**SHexCer d36:2**

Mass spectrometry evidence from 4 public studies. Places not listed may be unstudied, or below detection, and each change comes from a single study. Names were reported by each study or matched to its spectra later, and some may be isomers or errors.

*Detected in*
• basal ganglia (Mus musculus): 2 studies
• cerebellum (Mus musculus): 2 studies
• cerebral cortex (Mus musculus): 2 studies
• hippocampus (Mus musculus): 2 studies
• hypothalamus (Mus musculus): 2 studies
• medulla (Mus musculus): 2 studies
• midbrain (Mus musculus): 2 studies
• olfactory bulb (Mus musculus): 2 studies
• pons (Mus musculus): 2 studies
• thalamus (Mus musculus): 2 studies
• brain (Mesocricetus auratus): 1 study
• brain (Mus musculus): 1 study

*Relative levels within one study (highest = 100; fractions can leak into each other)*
• Mus musculus: olfactory bulb 100, cerebellum 35, cerebral cortex 29, hypothalamus 21, down to medulla 11

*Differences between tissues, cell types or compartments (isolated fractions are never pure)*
• olfactory bulb vs cerebral cortex — brain regions of 92-week-old wild-type C57BL/6N mice — 3.1x higher (n=15)